**ERF, ETS domain-containing transcription factor ERF in Homo sapiens**

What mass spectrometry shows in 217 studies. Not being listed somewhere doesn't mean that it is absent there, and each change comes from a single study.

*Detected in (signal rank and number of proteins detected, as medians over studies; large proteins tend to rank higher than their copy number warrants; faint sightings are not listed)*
• OPM-2 cells: rank 810 of 8100 (1 study)
• LP-1 cells: rank 1200 of 8100 (1 study)
• hESC-derived organoids: rank 1800 of 7200 (1 study)
• patient-derived glioblastoma cells: rank 1500 of 4100 (1 study)
• EBC-1 cells: rank 2100 of 7100 (1 study)
• SCC13 cells: rank 1900 of 4400 (1 study)
• H1299 cells: rank 2700 of 7500 (2 studies, 2400 to 3000)
• BT-549 cells: rank 2400 of 5400 (2 studies, 1700 to 3100)
• MD55A3 cells: rank 2900 of 7700 (1 study)
• D283 Med cells: rank 3200 of 9600 (1 study)
• K029A cells: rank 2700 of 6300 (1 study)
• cultured breast cell line: rank 2800 of 6900 (1 study)
• articular chondrocytes: rank 3000 of 7200 (1 study)
• BLM cells: rank 3200 of 7700 (1 study)
• hCMEC/D3 cells: rank 2100 of 3200 (1 study)
• A549-ACE2 cells: rank 2800 of 5700 (1 study)
• Ramos cells: rank 3100 of 6800 (1 study)
• A549-ACE2 cells (Homo sapiens with Severe acute respiratory syndrome-related coronavirus): rank 2800 of 5700 (1 study)
• iPSC-derived retinal pigment epithelium: rank 3300 of 7600 (1 study)
• A549-ACE2 cells (Homo sapiens with Severe acute respiratory syndrome coronavirus 2): rank 2900 of 5700 (1 study)
• LS174T cells: rank 3000 of 6000 (1 study)
• Mast97 cells: rank 3600 of 8700 (1 study)
• 1321N1 cells: rank 4200 of 11000 (1 study)
• Huh7 cells: rank 3700 of 8200 (5 studies, 2100 to 5800)
• Huh7 cells (Homo sapiens with MERS coronavirus): rank 3400 of 6900 (1 study)
• SK-MEL-147 cells: rank 3700 of 8000 (1 study)
• Merkel cell carcinoma xenograft tumor (Homo sapiens with Mus musculus): rank 4400 of 11000 (1 study)
• ARPE-19 cells: rank 3500 of 6600 (2 studies, 2500 to 4400)
• SH-SY5Y cells: rank 4000 of 8700 (5 studies, 2300 to 5700)
• colon cancer cells: rank 3400 of 6100 (1 study)
• ERα-CALUX cells: rank 3000 of 4700 (1 study)
• trophectoderm-like cells: rank 4000 of 8600 (1 study)
• bronchial epithelial cells: rank 3200 of 5500 (1 study)
• lentoid bodies: rank 4100 of 8700 (1 study)
• retinal pigment epithelium: rank 3700 of 7100 (1 study)
• melanoma cells: rank 3800 of 7400 (1 study)
• cancer cell lines: rank 3800 of 7300 (1 study)
• K562 cells: rank 3700 of 7100 (5 studies, 3000 to 4900)
• blood outgrowth endothelial cells: rank 4100 of 8300 (1 study)
• NCI-H2030 cells: rank 4000 of 7900 (1 study)
• tumor: rank 3600 of 6200 (1 study)
• Kasumi-1 cells: rank 3100 of 4500 (1 study)
• A2780 cells: rank 4000 of 7600 (2 studies, 3900 to 4100)
• aortic endothelial cells: rank 4300 of 8600 (1 study)
• endothelial colony forming cells: rank 4300 of 8300 (1 study)
• U2OS cells: rank 4100 of 7700 (6 studies, 1700 to 4800)
• brain endothelial cells: rank 4300 of 8500 (1 study)
• liver endothelial cells: rank 4300 of 8400 (1 study)
• A549 cells: rank 4100 of 7400 (13 studies, middle half 3400 to 4200)
• cerebral organoids: rank 3700 of 6100 (1 study)
• U937 cells: rank 3400 of 5200 (2 studies, 1800 to 5100)
• MIA PaCa-2 cells: rank 3800 of 6100 (1 study)
• cardiac endothelial cells: rank 4400 of 8400 (1 study)
• HCT116 cells: rank 3800 of 6300 (11 studies, middle half 3600 to 4500)
• LM3 cells: rank 3500 of 5300 (1 study)
• SK-MEL-28 cells: rank 5000 of 11000 (1 study)
• KCNR cells: rank 4500 of 8700 (1 study)
• MFM223 and MDA-MB-231 cells: rank 4000 of 6900 (1 study)
• hippocampal graft (Homo sapiens with Mus musculus): rank 4200 of 7600 (1 study)
• kidney endothelial cells: rank 4500 of 8500 (1 study)
• DAOY cells: rank 4100 of 7000 (1 study)
• bronchial epithelial cells (Homo sapiens with Severe acute respiratory syndrome coronavirus 2): rank 3600 of 5400 (1 study)
• MelJuSo cells: rank 4100 of 6700 (1 study)
• lung endothelial cells: rank 4600 of 8500 (1 study)
• HT-29 cells: rank 4800 of 9100 (3 studies, 4500 to 5600)
• bronchial epithelial cells (Homo sapiens with Severe acute respiratory syndrome-related coronavirus): rank 3700 of 5400 (1 study)
• U-87 MG cells: rank 4400 of 7900 (2 studies, 3900 to 5000)
• EA.hy926 cells: rank 4500 of 7900 (2 studies, 3800 to 5100)
• GSC456 glioblastoma stem cells: rank 4200 of 7000 (1 study)
• WM239A cells: rank 4300 of 7200 (1 study)
• prostate cancer cells: rank 5000 of 9600 (1 study)
• liver sinusoidal endothelial cells: rank 4200 of 6800 (1 study)
• Hep3B2.1-7 cells: rank 4100 of 6600 (1 study)
• SW480 cells: rank 4200 of 6700 (2 studies, 4100 to 4300)
• MAST109 cells: rank 4700 of 8700 (1 study)
• HEK293 cells: rank 4500 of 7700 (7 studies, 260 to 5600)
• IMR-90 cells: rank 4400 of 7500 (1 study)
• NCI-H292 cells: rank 3900 of 6000 (1 study)
• HUVEC: rank 4800 of 8900 (2 studies, 3900 to 5800)
• A375 cells: rank 4400 of 7400 (6 studies, 3400 to 4800)
• A549 cells (Homo sapiens with Simian adenovirus Y25 with Severe acute respiratory syndrome coronavirus 2): rank 4100 of 6400 (1 study)
• SK-N-BE(2) cells: rank 4000 of 6000 (1 study)
• RKO cells: rank 4300 of 6700 (2 studies, 3900 to 4700)
• telencephalic organoids: rank 4000 of 5900 (1 study)
• LS180 cells: rank 5500 of 11000 (1 study)
• HepG2 cells: rank 4800 of 8200 (5 studies, 3900 to 5700)
• MCF-7 cells: rank 4700 of 7700 (6 studies, 3300 to 6100)
• HAP1 cells: rank 4900 of 8600 (3 studies, 3200 to 5100)
• embryonic stem cells: rank 5100 of 9300 (2 studies, 4600 to 5700)
• MEL202 R625G-DEG cells: rank 4800 of 7900 (1 study)
• TEX cells: rank 4500 of 6800 (1 study)
• induced pluripotent stem cells: rank 4900 of 8000 (7 studies, 3100 to 5600)
• GAMG cells: rank 4700 of 7400 (1 study)
• Ewing sarcoma cells: rank 4700 of 7300 (1 study)
• embryoid bodies: rank 5400 of 9500 (1 study)
• hepatic stellate cells: rank 4400 of 6400 (1 study)
• SaOS-2 cells: rank 4700 of 7000 (1 study)
• iPSC-derived cardiomyocytes: rank 5900 of 11000 (1 study)
• organotypic epidermis: rank 4600 of 6700 (1 study)
• HT-1080 cells: rank 5100 of 8200 (1 study)
• glioblastoma: rank 5200 of 8300 (2 studies, 3700 to 6700)
• pancreatic islets: rank 4700 of 6900 (1 study)
• QBI-293 cells: rank 4800 of 7000 (1 study)
• HaCaT cells: rank 5400 of 9000 (2 studies, 4800 to 6000)
• KBM-7 cells: rank 5000 of 7500 (1 study)
• A431 cells: rank 5200 of 8000 (2 studies, 5100 to 5300)
• colon organoids: rank 5000 of 7500 (1 study)
• NCI-H1568 cells: rank 5000 of 7200 (1 study)
• Jurkat cells: rank 5400 of 8400 (2 studies, 4600 to 6200)
• MDA-MB-231 cells: rank 5700 of 9300 (4 studies, 3900 to 6200)
• SK-MEL-2 cells: rank 5300 of 8000 (1 study)
• BE(2)-C cells: rank 5100 of 7400 (1 study)
• LPS141 cells: rank 5600 of 8200 (1 study)
• MCF10A cells: rank 5700 of 8400 (2 studies, 5100 to 6200)
• kidney tubular epithelial cells: rank 6000 of 9200 (1 study)
• HEK293T cells: rank 5800 of 8600 (3 studies, 3400 to 6000)
• foreskin fibroblasts: rank 6000 of 9000 (1 study)
• PANC-1 cells: rank 5900 of 8600 (1 study)
• lymphoma cell lines: rank 6100 of 9100 (1 study)
• MDA-MB-468 cells: rank 6700 of 11000 (1 study)
• SNU-C5 cells (Homo sapiens with Escherichia coli): rank 6200 of 9100 (1 study)
• head and neck squamous cell carcinoma tumor: rank 6300 of 9200 (1 study)

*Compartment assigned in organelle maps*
• cytosol (UniProt gives nucleus): U2OS cells, SGBS preadipocytes
• nucleus: HEK293 cells, U2OS cells
• nucleosol: HCC827 cells

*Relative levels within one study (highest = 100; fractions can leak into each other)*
• BT-549 cells 100, HCC1569 cells 89, MCF7 cells 80, LCC2 cells 79, down to HCC1187 cells 39
• BT-549 cells 100, MDA-MB-453 cells 71, HCC1599 cells 53, SUM185PE cells 53, down to HCC2157 cells 35
• SK-MEL-3 cells 100, G-361 cells 84, RPMI-7951 cells 50, A375 cells 47, down to SK-MEL-1 cells 26
• RPE1 cells 100, U2OS cells 91, HCT116 cells 81, HEK293T cells 36
• Hep3B cells 100, Huh7 cells 54, SNU-182 cells 49, HLF cells 49, down to HuH-1 cells 19
• BLM cells 100, SK-MEL-147 cells 79, NCI-H2030 cells 67, MCF7 cells 43, down to NCI-H1975 cells 10
• Hep3B cells 100, Huh7 cells 53, SNU-182 cells 49, HLF cells 48, down to PH5CM-LTb1 cells 7
• K562 cells 100, MOLM-16 cells 82, NOMO-1 cells 42

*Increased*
• human A375 melanoma cells | CR-1-31-B (10 nM, 36 h) vs DMSO | 1.7× (n=4)
• human BT-549 breast cancer cells vs human MCF-10A breast epithelial cells | BT-549 triple-negative breast cancer cells vs non-tumorigenic MCF-10A cells | 17× (n=9)
• human DLD-1 colorectal cancer cells | WEHI-092 (10 µM, 6 h) vs DMSO | 1.5× (n=5)
• human DLD-1 colorectal adenocarcinoma cells | WEHI-092 (6 h) vs DMSO | 1.5× (n=5)
• embryoid bodies differentiated from human hi12 iPSCs vs human hi12 induced pluripotent stem cells | embryoid bodies vs iPSCs | 1.4× (n=3)
• human HCC827 lung adenocarcinoma cells | gefitinib-resistant HCC827/GR vs parental HCC827 | 1.5× (n=3)
• human Huh7 hepatoma cells | MERS-CoV infection (24 h) vs mock | 1.4× (n=3)
• human induced pluripotent stem cells differentiated into keratinocytes in culture | passage 0 vs day 17 of differentiation | 2.2× (n=5)
• human Ff-I01 iPSCs differentiated into hepatocyte-like cells in 2D culture | day 4 of differentiation vs day 0 iPSCs | 1.6× (n=2)
• human Ff-I01 iPSCs differentiated into hepatocyte-like cells in 2D culture | day 11 of differentiation vs day 0 iPSCs | 1.6× (n=3)
• human K029A melanoma cells | chronic BRAF-inhibitor resistant vs parental, both DMSO-treated | 1.7× (n=3)
• early-stage non-small cell lung cancer tumours | squamous cell carcinoma vs adenocarcinoma | 1.4× (n=32)
• human pancreatic ductal adenocarcinoma cells | sotorasib (3 days) vs DMSO | 1.6× (n=3)
• human PaTu-8988T pancreatic cancer cells | 5 uM brequinar (24 h) vs DMSO | 1.3× (n=3)
• human U251 glioblastoma cells | 10 µM L41 (72 h) vs untreated | 1.8× (n=3)
• human umbilical vein endothelial cells (HUVEC) cultured under flow or static conditions | oscillatory shear stress vs static | 1.7× (n=4)
• human VCaP prostate cancer cells after 2 days in hormone-deprived medium | 1 nM R1881 for 14 h vs DMSO | 1.9× (n=3)
• human WaGa Merkel cell carcinoma cells | TA shRNA knockdown vs wild type (10 days) | 1.5× (n=3)

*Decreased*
• human A549 lung adenocarcinoma cells | bleomycin (60 ug/mL, 72 h) vs DMSO control | 1.6× (n=5)
• human A673 Ewing sarcoma cells with doxycycline-inducible EWSR1-FLI1 shRNA | doxycycline-induced EWSR1-FLI1 knockdown vs untreated | 1.5× (n=3)
• brain organoids derived from human induced pluripotent stem cells | prototypic OROV BeAn infection vs mock | 2.5× (n=3)
• brain organoids derived from human induced pluripotent stem cells | novel reassortant OROV infection vs mock | 2.2× (n=3)
• human BT474 breast cancer cells | 20 µM E2 vs untreated | 1.6× (n=4)
• 10-week cortical organoids differentiated from human induced pluripotent stem cells vs human induced pluripotent stem cells (UCLiOO017-A-1 line) | cortical organoids (IDMA medium) vs undifferentiated iPSCs | quantified only in iPSC (n=3)
• human DU145 prostate cancer cells | menadione vs untreated | 2.2× (n=4)
• embryoid bodies differentiated from human HS980 embryonic stem cells vs human HS980 embryonic stem cells | embryoid body differentiation vs undifferentiated stem cells | 1.3× (n=3)
• patient-derived GNS166 glioma stem cells cultured as adherent neural stem cell cultures | 5 µM FRB44 vs untreated | 2× (n=4)
• patient-derived GNS166 glioma stem cells cultured as adherent neural stem cell cultures | 5 µM FRB56 vs untreated | 2.2× (n=4)
• human HEK293 cells | cycloheximide (100 µg/ml, 24 h) vs DMSO | 1.3× (n=3)
• human HEK293 cells | COX6B1 knockout vs wild type | quantified only in Wild type (n=3)
• human HepG2 hepatoma cells | diclofenac plus interleukin-6 vs interleukin-6 alone | 2.1× (n=3)
• human HepG2 hepatoma cells | diclofenac vs DMSO vehicle | 1.8× (n=3)
• human HT29 colorectal cancer cells | PHD2 and GSTP1 double knockout vs control | 1.8× (n=3)
• proliferative early-passage human IMR90 lung fibroblasts | DMAG-17 (3 days) vs untreated | 2.7× (n=3)
• human hiPSC-derived Ngn2-induced neurons vs human hiPSCs | Ngn2-induced neurons (18 days) vs hiPSCs | 5.4× (n=2)
• H9 human embryonic stem cells differentiating into induced neurons by NGN2 induction | day 1 vs day 0 of neuronal differentiation | 2.7× (n=2)
• H9 human embryonic stem cells differentiating into induced neurons by NGN2 induction | day 2 vs day 0 of neuronal differentiation | 2.8× (n=2)
• H9 human embryonic stem cells differentiating into induced neurons by NGN2 induction | day 8 vs day 0 of neuronal differentiation | 1.7× (n=2)
• H9 human embryonic stem cells differentiating into induced neurons by NGN2 induction | day 10 vs day 0 of neuronal differentiation | 1.7× (n=2)
• H9 human embryonic stem cells differentiating into induced neurons by NGN2 induction | day 12 vs day 0 of neuronal differentiation | 2.1× (n=2)
• human iPSC-derived cells carrying doxycycline-inducible NGN2, cultured feeder-free | day 7 of neuronal induction vs undifferentiated iPSCs | 1.6× (n=3)
• human iPSC-derived cells carrying doxycycline-inducible NGN2, cultured feeder-free | day 14 of neuronal induction vs undifferentiated iPSCs | 1.5× (n=3)
• human induced pluripotent stem cells differentiated into keratinocytes in culture | day 17 of differentiation vs day 0 | 1.6× (n=5)
• human KOLF2.1J iPSCs differentiated into neurons in culture | day 3 of neuronal differentiation vs undifferentiated iPSCs | 2.9× (n=5)
• human KOLF2.1J iPSCs differentiated into neurons in culture | day 10 of neuronal differentiation vs undifferentiated iPSCs | 1.6× (n=5)
• human KOLF2.1J iPSCs differentiated into neurons in culture | day 28 of neuronal differentiation vs undifferentiated iPSCs | 3.6× (n=5)
• human Ff-I01 iPSCs differentiated into hepatocyte-like cells in 2D culture | day 17 of differentiation vs day 0 iPSCs | 3.4× (n=2)
• human Ff-I01 iPSCs differentiated into hepatocyte-like cells in 2D culture | day 21 of differentiation vs day 0 iPSCs | 2.1× (n=3)
• human LNCaP prostate cancer cells vs human RWPE-1 benign prostate epithelial cells | LNCaP prostate cancer cells vs benign RWPE-1 cells, both in MEM | quantified only in RWPE-1 MEM (n=3)
• human MDA-MB-231 breast cancer cells | palbociclib (7 days) vs DMSO, in serum-containing medium | 1.5× (n=2)
• human MDA-MB-231 breast cancer cells | palbociclib (7 days) vs DMSO, serum-free medium for the last 24 h | 1.4× (n=3)
• human MOLM-14 acute myeloid leukemia cells | 100 nM crenolanib vs DMSO control | 1.4× (n=3)
• human PANC-1 pancreatic cancer cells | PRLX-93936 (500 nM, 10 h) vs DMSO | 1.8× (n=3)
• human PANC-1 pancreatic cancer cells | RMC-7977 (168 h) vs DMSO | 1.6× (n=3)
• human pancreatic ductal adenocarcinoma cells | JWJ-01-306 (5 days) vs DMSO | 1.7× (n=3)
• human pancreatic ductal adenocarcinoma cells | sotorasib plus JWJ-01-306 vs sotorasib alone (5 days) | 1.6× (n=3)
• primary human hepatocytes in culture | diclofenac (6 h) vs untreated | 2× (n=3)
• human induced pluripotent stem cell-derived retinal pigment epithelium monolayers | 12 h after enzymatic dissociation vs undissociated monolayer | 2.1× (n=3)
• human induced pluripotent stem cell-derived retinal pigment epithelium monolayers | 48 h after enzymatic dissociation vs undissociated monolayer | 1.9× (n=3)
• in vitro differentiated human SGBS adipocytes | rosiglitazone vs DMSO (4 days) | 1.7× (n=4)
• in vitro differentiated human SGBS adipocytes | 10 µM TBBPA vs DMSO (4 days) | 1.9× (n=4)
• in vitro differentiated human SGBS adipocytes | 10 µM TBBPS vs DMSO (4 days) | 2.2× (n=4)
• in vitro differentiated human SGBS adipocytes | rosiglitazone vs DMSO (8 days) | 1.6× (n=3); this study has 2 more such comparisons
• human SH-SY5Y neuroblastoma cells | FT671 vs DMSO, undifferentiated | 2.7× (n=3)
• human SH-SY5Y neuroblastoma cells | retinoic acid then retinoic acid plus TPA in 10% FBS for 6 days vs undifferentiated | 2.3× (n=3)
• PMA-differentiated human THP-1 macrophages | MVA infection (12 h) vs mock-infected (12 h) | 1.5× (n=2)
• PMA-differentiated human THP-1 macrophages | MVA infection with cytosine arabinoside (12 h) vs mock-infected (12 h) | 1.3× (n=2)
• human naive pluripotent stem cells differentiated in 2D culture toward trophectoderm | 2% DMSO vs N2B27 medium without DMSO | 1.8×
• human U251 glioblastoma cells under continuous temozolomide treatment | temozolomide for 6 days vs untreated | 1.8× (n=5)
• human U2OS osteosarcoma cells | Nutlin-3a (24 h) vs DMSO, in parental cells | 1.8× (n=10)
• human U2OS osteosarcoma cells | Nutlin-3a (24 h) vs DMSO, in RFX7 knock-out cells | 1.7× (n=10)
• human UM-Chor1 chordoma cells expressing Cas9 | TBXT-inhibiting DARPin D4 vs control DARPin E3_5, both with non-targeting sgRNA | 1.6× (n=3)
• human WI-38 fibroblast cells | aging vs control | 1.8×

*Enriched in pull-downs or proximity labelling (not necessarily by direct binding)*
• anti-FLAG pull-downs from human 293GP cells | FLAG-RSK3 pull-down vs empty FLAG vector pull-down | quantified only in FLAG-RSK3 (n=3)
• anti-p62 immunoprecipitates from human A549 cells vs IgG control immunoprecipitates from human A549 cells | p62 pull-down vs IgG control, untreated cells | 5.3× (n=4)
• anti-FLAG pull-downs from human HCT116 colon cancer cells | FLAG-MAPK1 pull-down vs empty vector pull-down | 2.4× (n=6)
• anti-GFP pull-downs from human HEK293T cells transiently expressing GFP-fusion proteins | GFP-TRIB3 pull-down vs GFP alone | 6.4× (n=3)
• BioID streptavidin pull-downs from human HEK293T cells | TRMT112-BirA* pull-down vs eGFP-BirA* | quantified only in TRMT112 WT (n=5)
• streptavidin pull-downs of biotinylated proteins from human HEK293T cells expressing miniTurbo fusions | MAFG miniTurbo pull-down (DMSO) vs NLS-miniTurbo control | quantified only in MAFG DMSO (n=2)

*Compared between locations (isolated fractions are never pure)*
• Homo sapiens CD4+ T cells | nucleus vs cytosol, resting cells | 1.8× higher (n=3)

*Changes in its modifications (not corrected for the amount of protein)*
• K401 acetylation (P50548): human HAP1 cells | MS-275 (3 µM, 6 h) vs untreated | 1.5× higher (n=3)
• K511 acetylation (P50548): human HAP1 cells | MS-275 (3 µM, 24 h) vs untreated | 1.5× lower (n=3)
• S131 phosphorylation (P50548): human HaCaT cells | 10% serum (10 min) vs untreated | 2.9× higher (n=4)
• S131 phosphorylation (P50548): human OVCAR5 ovarian cancer cells | cisplatin for 24 h vs untreated, V5-CT45 cells | 2.3× lower (n=4)
• S131 phosphorylation (P50548): human U251 glioblastoma cells | 10 µM L41 (72 h) vs untreated | 2.5× higher (n=4)
• S131 phosphorylation (P50548): human WM239a melanoma cells stably expressing BRAF V600E | trametinib (1 µM, 2 h) vs DMSO | 2.5× lower (n=4)
• S131 phosphorylation (P50548): human WM239a melanoma cells stably transfected with empty vector | 100 nM trametinib (2 h) vs DMSO | 23× lower (n=4)
• S137 phosphorylation (P50548): human WM239a melanoma cells stably expressing BRAF V600E | trametinib (1 µM, 2 h) vs DMSO | 10× lower (n=4)
• S185 phosphorylation (P50548): human 5637 bladder cancer cells | hypoxia and glucose deprivation vs normoxia and glucose-replete | quantified only in 5637 normoxia (n=3)
• S185 phosphorylation (P50548): human BL-2 Burkitt lymphoma cells | 30 min anti-IgM stimulation vs unstimulated, both with DMSO solvent | 1.5× higher (n=2)
• S185 phosphorylation (P50548): human MCF7 breast cancer cells | long-term estrogen-deprived (LTED) cells in their own estrogen-free medium vs parental cells in normal medium | 4.4× higher (n=3)
• S185 phosphorylation (P50548): human RPE-1 retinal pigment epithelial cells | DYRK1A(WT)-SFB overexpression vs parental | 1.6× lower (n=4)
• S185 phosphorylation (P50548): differentiated human SGBS adipocytes at day 12 vs human SGBS preadipocytes | differentiated adipocytes (solvent) vs preadipocytes | quantified only in preadipocytes (n=4)
• S185 phosphorylation (P50548): human WM239a melanoma cells stably transfected with empty vector | 100 nM trametinib (2 h) vs DMSO | 7.9× lower (n=4)
• S187 and/or S190 phosphorylation (P50548): human U2OS osteosarcoma cells | ionizing irradiation vs untreated, urea lysis | 2× higher (n=3)
• S21 phosphorylation (P50548): human BL-2 Burkitt lymphoma cells | 30 min anti-IgM stimulation vs unstimulated, both with DMSO solvent | 2.9× higher (n=2)
• S21 phosphorylation (P50548): human HaCaT cells | 10% serum (10 min) vs untreated | 48× higher (n=4)
• S21 phosphorylation (P50548): human MIA PaCa-2 pancreatic cancer cells | MRTX1257 (24 h) vs DMSO | 1.6× lower (n=4)
• S21 phosphorylation (P50548): human retinal pigment epithelial cells | okadaic acid vs untreated | 1.6× lower (n=3)
• S21 phosphorylation (P50548): human SW837 colorectal cancer cells | MRTX1257 (24 h) vs DMSO | 1.4× lower (n=4)
• S327 phosphorylation (P50548): human BT-474 cells | 10% serum (10 min) vs untreated | 1.7× higher (n=4)
• S327 phosphorylation (P50548): human HaCaT cells | 10% serum (10 min) vs untreated | 2.9× higher (n=4)
• S327 phosphorylation (P50548): human HepG2 cells | 10% serum (10 min) vs untreated | 1.6× higher (n=4)
• S327 phosphorylation (P50548): human HMEC-1 microvascular endothelial cells | calcium ionophore-derived EVs (30 min) vs PBS | 2.2× lower (n=3)
• S327 phosphorylation (P50548): human OVCAR5 ovarian cancer cells | cisplatin for 24 h vs untreated, V5 control cells | 1.9× lower (n=4)
• S327 phosphorylation (P50548): human WM239a melanoma cells stably expressing BRAF V600E | trametinib (1 µM, 2 h) vs DMSO | 2.1× lower (n=4)
• S327 phosphorylation (P50548): human WM239a melanoma cells stably transfected with empty vector | 100 nM trametinib (2 h) vs DMSO | 14× lower (n=4)
• S489 phosphorylation (P50548): human BL-2 Burkitt lymphoma cells | 30 min anti-IgM stimulation vs unstimulated, both with DMSO solvent | 2.4× higher (n=2)
• S489 phosphorylation (P50548): human MIA PaCa-2 pancreatic cancer cells | MRTX1257 (24 h) vs DMSO | 1.4× lower (n=4)
• S489 phosphorylation (P50548): human retinal pigment epithelial cells | USP7 inhibitor (2 h) vs untreated | 1.7× lower (n=3)
• S489 phosphorylation (P50548): human retinal pigment epithelial cells | USP7 inhibitor (4 h) vs untreated | 1.6× lower (n=2)
• S489 phosphorylation (P50548): human retinal pigment epithelial cells | okadaic acid vs untreated | 1.6× lower (n=3)
• S489 phosphorylation (P50548): differentiated human SGBS adipocytes at day 12 vs human SGBS preadipocytes | differentiated adipocytes (solvent) vs preadipocytes | 5.9× lower (n=4)
• S489 phosphorylation (P50548): human WM239a melanoma cells stably expressing BRAF V600E | trametinib (1 µM, 2 h) vs DMSO | 3.5× lower (n=4)
• S489 phosphorylation (P50548): human WM239a melanoma cells stably transfected with empty vector | 100 nM trametinib (2 h) vs DMSO | 4.7× lower (n=4)
• S531 phosphorylation (P50548): human cardiac myocytes (HCM) in culture | 10% serum (10 min) vs untreated | 1.8× higher (n=4)
• S531 phosphorylation (P50548): human primary CD8+ T cells | prostaglandin E2 vs untreated | 6.2× higher (n=5)
• S531 phosphorylation (P50548): human DLD-1 cells | 10% serum (10 min) vs untreated | 4.2× higher (n=4)
• S531 phosphorylation (P50548): human HaCaT cells | 10% serum (10 min) vs untreated | 6.5× higher (n=4)
• S531 phosphorylation (P50548): human HCT116 cells | Salmonella infection (30 min) vs uninfected | 2.3× higher (n=3)
• S531 phosphorylation (P50548): human hepatocellular carcinoma cells, phosphopeptide-enriched | glucagon vs vehicle | 5.3× higher (n=4)
• S531 phosphorylation (P50548): human WM239a melanoma cells stably transfected with empty vector | 100 nM trametinib (2 h) vs DMSO | 5.6× lower (n=4)
• S532 phosphorylation (P50548): human HaCaT cells | 10% serum (10 min) vs untreated | 12× lower (n=4)
• S542 phosphorylation (P50548): human cardiac myocytes (HCM) in culture | 10% serum (10 min) vs untreated | 1.9× lower (n=4)
• S548 phosphorylation (P50548): human DLD-1 cells | 10% serum (10 min) vs untreated | 2.8× lower (n=4)
• T3 phosphorylation (P50548): human BL-2 Burkitt lymphoma cells | 30 min anti-IgM stimulation vs unstimulated, both with DMSO solvent | 2.9× higher (n=2)
• T3 phosphorylation (P50548): human HaCaT cells | 10% serum (10 min) vs untreated | 28× higher (n=4)
• T3 phosphorylation (P50548): human HEK293 cells | MK2206 Akt inhibitor vs DMSO, both with IGF1 | 2.3× higher (n=3)
• T3 phosphorylation (P50548): human HepG2 cells | 10% serum (10 min) vs untreated | 5.2× higher (n=4)
• T357 phosphorylation (P50548): human BL-2 Burkitt lymphoma cells | 30 min anti-IgM stimulation vs unstimulated, both with DMSO solvent | 1.6× higher (n=2)
• T357 phosphorylation (P50548): human BT-474 cells | 10% serum (10 min) vs untreated | 47× higher (n=4)
• T357 phosphorylation (P50548): human cardiac myocytes (HCM) in culture | 10% serum (10 min) vs untreated | 1.7× lower (n=4)
• T357 phosphorylation (P50548): human DLD-1 cells | 10% serum (10 min) vs untreated | 30× higher (n=4)
• T357 phosphorylation (P50548): human ML-1 cells | 10% serum (10 min) vs untreated | 3.3× higher (n=4)
• T441 phosphorylation (P50548): human SW837 colorectal cancer cells | MRTX1257 (72 h) vs DMSO | 1.3× higher (n=4)
• T526 phosphorylation (P50548): human 5637 bladder cancer cells | hypoxia and glucose deprivation vs normoxia and glucose-replete | 4.1× lower (n=3)
• T526 phosphorylation (P50548): human BL-2 Burkitt lymphoma cells | 30 min anti-IgM stimulation vs unstimulated, both with DMSO solvent | 2.6× higher (n=2)
• T526 phosphorylation (P50548): human cardiac myocytes (HCM) in culture | 10% serum (10 min) vs untreated | 2.3× higher (n=4)
• T526 phosphorylation (P50548): human coronary artery endothelial cells in culture | VEGFA (5 min) vs untreated | 7.6× higher (n=4)
• T526 phosphorylation (P50548): human coronary artery endothelial cells in culture | VEGFA (15 min) vs untreated | 6.9× higher (n=4)
• T526 phosphorylation (P50548): human D425 medulloblastoma cells | bFGF (50 ng/ml, 5 min) vs PBS, both with DMSO pretreatment | 1.5× higher (n=3)
• T526 phosphorylation (P50548): human D425 medulloblastoma cells | bFGF (50 ng/ml, 5 min) vs PBS, both with Prostetin pretreatment | 1.6× higher (n=3)
• T526 phosphorylation (P50548): human DLD-1 cells | 10% serum (10 min) vs untreated | 2.5× higher (n=4)
• T526 phosphorylation (P50548): human HaCaT cells | 10% serum (10 min) vs untreated | 3.8× higher (n=4)
• T526 phosphorylation (P50548): human HepG2 cells | 10% serum (10 min) vs untreated | 2.7× higher (n=4)
• T526 phosphorylation (P50548): human MCF7 breast cancer cells | EGF 5 nM (10 min) vs unstimulated in TAMR cells | 7.1× higher (n=3)
• T526 phosphorylation (P50548): human MIA PaCa-2 cells | 10% serum (10 min) vs untreated | 1.7× higher (n=4)
• T526 phosphorylation (P50548): human ML-1 cells | 10% serum (10 min) vs untreated | 2.2× higher (n=4)
• T526 phosphorylation (P50548): human OE19 oesophageal adenocarcinoma cells | lapatinib (2 h) vs DMSO | 18× lower (n=3)
• T526 phosphorylation (P50548): human RPE-1 retinal pigment epithelial cells | DYRK1A(WT)-SFB overexpression vs parental | 1.4× lower (n=4)
• T526 phosphorylation (P50548): human RPE-1 retinal pigment epithelial cells | kinase-dead DYRK1A(K188R)-SFB vs wild-type DYRK1A-SFB overexpression | 1.3× higher (n=4)
• T526 phosphorylation (P50548): differentiated human SGBS adipocytes at day 12 | 2 µM rosiglitazone vs solvent control | 1.5× lower (n=4)
• T526 phosphorylation (P50548): differentiated human SGBS adipocytes at day 12 vs human SGBS preadipocytes | differentiated adipocytes (solvent) vs preadipocytes | 2.5× lower (n=4)
• T526 phosphorylation (P50548): human pluripotent stem cells differentiating into cerebral organoids | 8 days vs 0 min of differentiation | 1.4× higher (n=4)
• T526 phosphorylation (P50548): human T24 bladder cancer cells | hypoxia and glucose deprivation vs normoxia and glucose-replete | 2.8× lower (n=3)
• T526 phosphorylation (P50548): human WM239a melanoma cells stably expressing BRAF V600E | trametinib (1 µM, 2 h) vs DMSO | 6.8× lower (n=4)
• T526 phosphorylation (P50548): human WM239a melanoma cells stably transfected with empty vector | 100 nM trametinib (2 h) vs DMSO | 5.7× lower (n=4)
• T7 phosphorylation (P50548): human HaCaT cells | 10% serum (10 min) vs untreated | 7.8× higher (n=4)
• Y116 phosphorylation (P50548): human BT-474 cells | 10% serum (10 min) vs untreated | 3.4× higher (n=4)